Proteome of expanded human peripheral blood T cells from donors with wild-type PSMC5 (1 to 246 of 2956)

T cells were expanded in culture from peripheral blood mononuclear cells of donors carrying no PSMC5 variant, then rested before whole-cell protein extraction and label-free DIA mass spectrometry. Expansion used IL-2, the mitogen PHA-L and irradiated allogeneic feeder cells. These donors served as controls in a study of de novo variants in PSMC5, which encodes the Rpt6 AAA-ATPase subunit of the 26S proteasome's 19S regulatory particle and is linked to a neurodevelopmental disorder.

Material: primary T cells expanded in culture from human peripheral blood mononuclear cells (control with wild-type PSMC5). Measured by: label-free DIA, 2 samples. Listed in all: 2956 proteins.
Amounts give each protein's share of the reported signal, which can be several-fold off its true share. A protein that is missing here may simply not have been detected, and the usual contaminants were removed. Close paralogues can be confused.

| Symbol | Protein | Share (%) |
| --- | --- | --- |
| H4C1 | Histone H4 | 5.6 |
| PFN1 | Profilin-1 | 5.3 |
| GAPDH | Glyceraldehyde-3-phosphate dehydrogenase | 3.2 |
| VIM | Vimentin | 3 |
| ENO1 | Alpha-enolase | 2.6 |
| LCP1 | Plastin-2 | 1.6 |
| TUBB | Tubulin beta chain | 1.4 |
| CFL1 | Cofilin-1 | 1.2 |
| PPIA | Peptidyl-prolyl cis-trans isomerase A | 1.2 |
| YWHAZ | 14-3-3 protein zeta/delta | 0.96 |
| LGALS1 | Galectin-1 | 0.88 |
| HNRNPA2B1 | Heterogeneous nuclear ribonucleoproteins A2/B1 | 0.84 |
| SH3BGRL3 | SH3 domain-binding glutamic acid-rich-like protein 3 | 0.81 |
| CORO1A | Coronin-1A | 0.79 |
| PGK1 | Phosphoglycerate kinase 1 | 0.74 |
| ALDOA | Fructose-bisphosphate aldolase A | 0.65 |
| COTL1 | Coactosin-like protein | 0.64 |
| ANXA6 | Annexin A6 | 0.6 |
| TMSB4X | Thymosin beta-4 | 0.59 |
| PRDX1 | Peroxiredoxin-1 | 0.58 |
| NPM1 | Nucleophosmin | 0.55 |
| S100A11 | Protein S100-A11 | 0.55 |
| HSPA8 | Heat shock cognate 71 kDa protein | 0.55 |
| ANXA5 | Annexin A5 | 0.5 |
| RPLP1 | Large ribosomal subunit protein P1 | 0.48 |
| PKM | Pyruvate kinase PKM | 0.47 |
| TPI1 | Triosephosphate isomerase | 0.47 |
| ATP5F1B | ATP synthase F(1) complex subunit beta, mitochondrial | 0.47 |
| ARHGDIB | Rho GDP-dissociation inhibitor 2 | 0.46 |
| CAP1 | Adenylyl cyclase-associated protein 1 | 0.46 |
| HNRNPK | Heterogeneous nuclear ribonucleoprotein K | 0.45 |
| ANXA2 | Annexin A2 | 0.45 |
| LDHB | L-lactate dehydrogenase B chain | 0.44 |
| CLIC1 | Chloride intracellular channel protein 1 | 0.43 |
| PDIA3 | Protein disulfide-isomerase A3 | 0.39 |
| HSP90AA1 | Heat shock protein HSP 90-alpha | 0.39 |
| ACTR3 | Actin-related protein 3 | 0.39 |
| CALR | Calreticulin | 0.39 |
| HNRNPC | Heterogeneous nuclear ribonucleoproteins C1/C2 | 0.39 |
| HNRNPU | Heterogeneous nuclear ribonucleoprotein U | 0.38 |
| RPSA | Small ribosomal subunit protein uS2 | 0.37 |
| MYL6 | Myosin light polypeptide 6 | 0.37 |
| TUBA4A | Tubulin alpha-4A chain | 0.36 |
| LDHA | L-lactate dehydrogenase A chain | 0.36 |
| PSME2 | Proteasome activator complex subunit 2 | 0.35 |
| HSPD1 | 60 kDa heat shock protein, mitochondrial | 0.33 |
| EEF2 | Elongation factor 2 | 0.33 |
| TAGLN2 | Transgelin-2 | 0.33 |
| GSTP1 | Glutathione S-transferase P | 0.32 |
| ABRACL | Costars family protein ABRACL | 0.32 |
| MIF | Macrophage migration inhibitory factor | 0.31 |
| HSP90AB1 | Heat shock protein HSP 90-beta | 0.3 |
| TXN | Thioredoxin | 0.3 |
| LSP1 | Lymphocyte-specific protein 1 | 0.3 |
| ARPC4 | Actin-related protein 2/3 complex subunit 4 | 0.3 |
| WDR1 | WD repeat-containing protein 1 | 0.3 |
| SRSF1 | Serine/arginine-rich splicing factor 1 | 0.29 |
| HSP90B1 | Endoplasmin | 0.29 |
| RACK1 | Small ribosomal subunit protein RACK1 | 0.29 |
| MYH9 | Myosin-9 | 0.28 |
| S100A4 | Protein S100-A4 | 0.28 |
| PCBP1 | Poly(rC)-binding protein 1 | 0.28 |
| YWHAB | 14-3-3 protein beta/alpha | 0.28 |
| RAN | GTP-binding nuclear protein Ran | 0.26 |
| TPM3 | Tropomyosin alpha-3 chain | 0.26 |
| NCL | Nucleolin | 0.26 |
| ATP5F1A | ATP synthase F(1) complex subunit alpha, mitochondrial | 0.25 |
| ANXA1 | Annexin A1 | 0.25 |
| SRSF3 | Serine/arginine-rich splicing factor 3 | 0.25 |
| PSME1 | Proteasome activator complex subunit 1 | 0.24 |
| PDIA6 | Protein disulfide-isomerase A6 | 0.24 |
| PRDX2 | Peroxiredoxin-2 | 0.23 |
| CAPZB | F-actin-capping protein subunit beta | 0.22 |
| ARHGDIA | Rho GDP-dissociation inhibitor 1 | 0.22 |
| S100A6 | Protein S100-A6 | 0.22 |
| RPS28 | Small ribosomal subunit protein eS28 | 0.22 |
| HSPA5 | Endoplasmic reticulum chaperone BiP | 0.22 |
| YWHAE | 14-3-3 protein epsilon | 0.21 |
| SOD1 | Superoxide dismutase [Cu-Zn] | 0.21 |
| FLNA | Filamin-A | 0.21 |
| PGAM1 | Phosphoglycerate mutase 1 | 0.21 |
| VCP | Transitional endoplasmic reticulum ATPase | 0.2 |
| HSPA9 | Stress-70 protein, mitochondrial | 0.19 |
| MDH2 | Malate dehydrogenase, mitochondrial | 0.19 |
| EEF1D | Elongation factor 1-delta | 0.19 |
| TKT | Transketolase | 0.19 |
| GPI | Glucose-6-phosphate isomerase | 0.19 |
| ACTN4 | Alpha-actinin-4 | 0.18 |
| STMN1 | Stathmin | 0.18 |
| CAPZA1 | F-actin-capping protein subunit alpha-1 | 0.18 |
| HMGB3 | High mobility group protein B3 | 0.18 |
| EEF1G | Elongation factor 1-gamma | 0.18 |
| HSPE1 | 10 kDa heat shock protein, mitochondrial | 0.17 |
| GZMA | Granzyme A | 0.17 |
| TPM4 | Tropomyosin alpha-4 chain | 0.17 |
| RPS3 | Small ribosomal subunit protein uS3 | 0.17 |
| HNRNPF | Heterogeneous nuclear ribonucleoprotein F | 0.16 |
| ARPC2 | Actin-related protein 2/3 complex subunit 2 | 0.16 |
| SRP9 | Signal recognition particle 9 kDa protein | 0.16 |
| UBA1 | Ubiquitin-like modifier-activating enzyme 1 | 0.15 |
| CCT8 | T-complex protein 1 subunit theta | 0.15 |
| EEF1B2 | Elongation factor 1-beta | 0.15 |
| PPIB | Peptidyl-prolyl cis-trans isomerase B | 0.15 |
| TALDO1 | Transaldolase | 0.15 |
| VDAC1 | Non-selective voltage-gated ion channel VDAC1 | 0.15 |
| MSN | Moesin | 0.14 |
| YWHAQ | 14-3-3 protein theta | 0.14 |
| ARPC5 | Actin-related protein 2/3 complex subunit 5 | 0.14 |
| CTSD | Cathepsin D | 0.14 |
| CLTC | Clathrin heavy chain 1 | 0.14 |
| LMNB1 | Lamin-B1 | 0.14 |
| B2M | Beta-2-microglobulin | 0.14 |
| RPLP2 | Large ribosomal subunit protein P2 | 0.13 |
| MYO1G | Unconventional myosin-Ig | 0.13 |
| XRCC5 | X-ray repair cross-complementing protein 5 | 0.13 |
| TRA2B | Transformer-2 protein homolog beta | 0.13 |
| PCNA | Proliferating cell nuclear antigen | 0.13 |
| P4HB | Protein disulfide-isomerase | 0.13 |
| RPS21 | Small ribosomal subunit protein eS21 | 0.13 |
| CTSC | Dipeptidyl peptidase 1 | 0.12 |
| ACTR2 | Actin-related protein 2 | 0.12 |
| AHNAK | Neuroblast differentiation-associated protein AHNAK | 0.12 |
| PNP | Purine nucleoside phosphorylase | 0.12 |
| CDC42 | Cell division control protein 42 homolog | 0.12 |
| HNRNPL | Heterogeneous nuclear ribonucleoprotein L | 0.12 |
| NHERF1 | Na(+)/H(+) exchange regulatory cofactor NHE-RF1 | 0.12 |
| PCBP2 | Poly(rC)-binding protein 2 | 0.12 |
| CCT5 | T-complex protein 1 subunit epsilon | 0.12 |
| PHB1 | Prohibitin 1 | 0.12 |
| ANP32E | Acidic leucine-rich nuclear phosphoprotein 32 family member E | 0.12 |
| PTGES3 | Prostaglandin E synthase 3 | 0.12 |
| PRDX6 | Peroxiredoxin-6 | 0.12 |
| PTPRC | Receptor-type tyrosine-protein phosphatase C | 0.12 |
| ERP29 | Endoplasmic reticulum resident protein 29 | 0.11 |
| ALDOC | Fructose-bisphosphate aldolase C | 0.11 |
| PSMA4 | Proteasome subunit alpha type-4 | 0.11 |
| NAP1L1 | Nucleosome assembly protein 1-like 1 | 0.11 |
| GDI2 | Rab GDP dissociation inhibitor beta | 0.11 |
| SAMHD1 | Deoxynucleoside triphosphate triphosphohydrolase SAMHD1 | 0.11 |
| MDH1 | Malate dehydrogenase, cytoplasmic | 0.11 |
| GANAB | Neutral alpha-glucosidase AB | 0.11 |
| CCT2 | T-complex protein 1 subunit beta | 0.11 |
| S100A10 | Protein S100-A10 | 0.11 |
| PRDX3 | Thioredoxin-dependent peroxide reductase, mitochondrial | 0.1 |
| CAPNS1 | Calpain small subunit 1 | 0.1 |
| APRT | Adenine phosphoribosyltransferase | 0.1 |
| SRSF7 | Serine/arginine-rich splicing factor 7 | 0.1 |
| COX7A2 | Cytochrome c oxidase subunit 7A2, mitochondrial | 0.1 |
| RPLP0 | Large ribosomal subunit protein uL10 | 0.1 |
| ARPC1B | Actin-related protein 2/3 complex subunit 1B | 0.1 |
| SFPQ | Splicing factor, proline- and glutamine-rich | 0.1 |
| RPS27A | Ubiquitin-ribosomal protein eS31 fusion protein | 0.1 |
| PSMB9 | Proteasome subunit beta type-9 | 0.1 |
| RPS4X | Small ribosomal subunit protein eS4, X isoform | 0.1 |
| GMFG | Glia maturation factor gamma | 0.099 |
| TPT1 | Translationally-controlled tumor protein | 0.099 |
| PTBP1 | Polypyrimidine tract-binding protein 1 | 0.099 |
| HNRNPM | Heterogeneous nuclear ribonucleoprotein M | 0.099 |
| ATP5F1D | ATP synthase F(1) complex subunit delta, mitochondrial | 0.099 |
| ERAP1 | Endoplasmic reticulum aminopeptidase 1 | 0.098 |
| PSMB2 | Proteasome subunit beta type-2 | 0.098 |
| PSMA6 | Proteasome subunit alpha type-6 | 0.096 |
| PSMA1 | Proteasome subunit alpha type-1 | 0.096 |
| RNH1 | Ribonuclease inhibitor | 0.095 |
| HNRNPH1 | Heterogeneous nuclear ribonucleoprotein H | 0.094 |
| UBE2N | Ubiquitin-conjugating enzyme E2 N | 0.093 |
| PTMA | Prothymosin alpha | 0.092 |
| FUBP1 | Far upstream element-binding protein 1 | 0.091 |
| PSMA5 | Proteasome subunit alpha type-5 | 0.091 |
| TCP1 | T-complex protein 1 subunit alpha | 0.09 |
| CCT4 | T-complex protein 1 subunit delta | 0.089 |
| PPP2R1A | Serine/threonine-protein phosphatase 2A 65 kDa regulatory subunit A alpha isoform | 0.089 |
| SUB1 | Activated RNA polymerase II transcriptional coactivator p15 | 0.089 |
| YWHAH | 14-3-3 protein eta | 0.089 |
| YWHAG | 14-3-3 protein gamma | 0.089 |
| ARPC3 | Actin-related protein 2/3 complex subunit 3 | 0.088 |
| WARS1 | Tryptophan--tRNA ligase, cytoplasmic | 0.088 |
| CAPG | Macrophage-capping protein | 0.087 |
| ECH1 | Delta(3,5)-Delta(2,4)-dienoyl-CoA isomerase, mitochondrial | 0.087 |
| FKBP1A | Peptidyl-prolyl cis-trans isomerase FKBP1A | 0.087 |
| STAT1 | Signal transducer and activator of transcription 1-alpha/beta | 0.086 |
| PSMB3 | Proteasome subunit beta type-3 | 0.086 |
| HNRNPUL2 | Heterogeneous nuclear ribonucleoprotein U-like protein 2 | 0.085 |
| PSMA2 | Proteasome subunit alpha type-2 | 0.085 |
| CDC37 | Hsp90 co-chaperone Cdc37 | 0.084 |
| RPS2 | Small ribosomal subunit protein uS5 | 0.084 |
| SSR4 | Translocon-associated protein subunit delta | 0.084 |
| CNN2 | Calponin-2 | 0.083 |
| RPL12 | Large ribosomal subunit protein uL11 | 0.082 |
| ACAA2 | 3-ketoacyl-CoA thiolase, mitochondrial | 0.082 |
| SNRPE | Small nuclear ribonucleoprotein E | 0.082 |
| HCLS1 | Hematopoietic lineage cell-specific protein | 0.082 |
| ATP5PD | ATP synthase peripheral stalk subunit d, mitochondrial | 0.081 |
| PSMB1 | Proteasome subunit beta type-1 | 0.081 |
| GSTK1 | Glutathione S-transferase kappa 1 | 0.08 |
| RPS18 | Small ribosomal subunit protein uS13 | 0.078 |
| PSMA7 | Proteasome subunit alpha type-7 | 0.078 |
| CAPN2 | Calpain-2 catalytic subunit | 0.078 |
| MVP | Major vault protein | 0.077 |
| EVL | Ena/VASP-like protein | 0.077 |
| G6PD | Glucose-6-phosphate 1-dehydrogenase | 0.077 |
| NEDD8 | Ubiquitin-like protein NEDD8 | 0.077 |
| SLC25A5 | ADP/ATP translocase 2 | 0.076 |
| CS | Citrate synthase, mitochondrial | 0.076 |
| ACAT1 | Acetyl-CoA acetyltransferase, mitochondrial | 0.076 |
| EIF4A1 | Eukaryotic initiation factor 4A-I | 0.075 |
| DBNL | Drebrin-like protein | 0.075 |
| SSR1 | Translocon-associated protein subunit alpha | 0.075 |
| RAC2 | Ras-related C3 botulinum toxin substrate 2 | 0.075 |
| TRIM28 | Transcription intermediary factor 1-beta | 0.074 |
| SHMT2 | Serine hydroxymethyltransferase, mitochondrial | 0.074 |
| RDX | Radixin | 0.073 |
| RPL27A | Large ribosomal subunit protein uL15 | 0.073 |
| HLA-DRA | HLA class II histocompatibility antigen, DR alpha chain | 0.072 |
| ESYT1 | Extended synaptotagmin-1 | 0.072 |
| EZR | Ezrin | 0.072 |
| ANP32B | Acidic leucine-rich nuclear phosphoprotein 32 family member B | 0.071 |
| PRKCSH | Glucosidase 2 subunit beta | 0.071 |
| KPNB1 | Importin subunit beta-1 | 0.07 |
| COX5A | Cytochrome c oxidase subunit 5A, mitochondrial | 0.07 |
| ERO1A | ERO1-like protein alpha | 0.07 |
| PPA1 | Inorganic pyrophosphatase | 0.07 |
| RPL30 | Large ribosomal subunit protein eL30 | 0.07 |
| RPS24 | Small ribosomal subunit protein eS24 | 0.07 |
| CCT7 | T-complex protein 1 subunit eta | 0.069 |
| KHSRP | Far upstream element-binding protein 2 | 0.069 |
| LGALS3 | Galectin-3 | 0.068 |
| HNRNPA1 | Heterogeneous nuclear ribonucleoprotein A1 | 0.068 |
| PRDX5 | Peroxiredoxin-5, mitochondrial | 0.068 |
| DPP4 | Dipeptidyl peptidase 4 | 0.068 |
| CAND1 | Cullin-associated NEDD8-dissociated protein 1 | 0.067 |
| ILF2 | Interleukin enhancer-binding factor 2 | 0.067 |
| ITGB2 | Integrin beta-2 | 0.067 |
| CBX3 | Chromobox protein homolog 3 | 0.067 |
| RPA3 | Replication protein A 14 kDa subunit | 0.066 |
| PSAP | Prosaposin | 0.066 |
| RPL11 | Large ribosomal subunit protein uL5 | 0.066 |
| LMNA | Prelamin-A/C | 0.066 |
| STIP1 | Stress-induced-phosphoprotein 1 | 0.065 |
| ANXA11 | Annexin A11 | 0.065 |
| DUT | Deoxyuridine 5'-triphosphate nucleotidohydrolase, mitochondrial | 0.065 |
| RPS7 | Small ribosomal subunit protein eS7 | 0.065 |
| PSMC3 | 26S proteasome regulatory subunit 6A | 0.065 |
| ANXA7 | Annexin A7 | 0.065 |
| RANBP1 | Ran-specific GTPase-activating protein | 0.064 |
| SEPTIN9 | Septin-9 | 0.064 |

Histone H4, profilin-1, glycolytic enzymes and vimentin lead the list. Haematopoietic cytoskeletal regulators such as plastin-2, coronin-1A and Rho GDP-dissociation inhibitor 2 rank high, fitting lymphocytes. The interferon-inducible proteasome activator subunit PSME2 is also prominent.